CELE_VC5.2 (Laminin EGF-like domain-containing protein) in Caenorhabditis elegans

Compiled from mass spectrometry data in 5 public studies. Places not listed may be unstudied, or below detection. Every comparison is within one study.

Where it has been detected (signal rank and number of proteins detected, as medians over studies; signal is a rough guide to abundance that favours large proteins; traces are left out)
whole organism — #2900 of 4800 (2 studies, 2800 to 3000)

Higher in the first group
adult day 10 vs adult day 5, in single whole adult Caenorhabditis elegans worms: 2.2x (n=10)
added Sip1 vs no added chaperone, in soluble fraction of lysate from non-synchronized hsp-17 deletion Caenorhabditis elegans heated at 37 °C: 1.9x (n=4)
adult day 12 vs adult day 2, both control RNAi, in whole adult Caenorhabditis elegans worms fed E. coli HT115: 1.7x (n=5)

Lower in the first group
mobility class C vs mobility class A, in single whole aged Caenorhabditis elegans worms: 2x (n=10)
mobility class C vs mobility class B, in single whole aged Caenorhabditis elegans worms: 1.9x (n=10)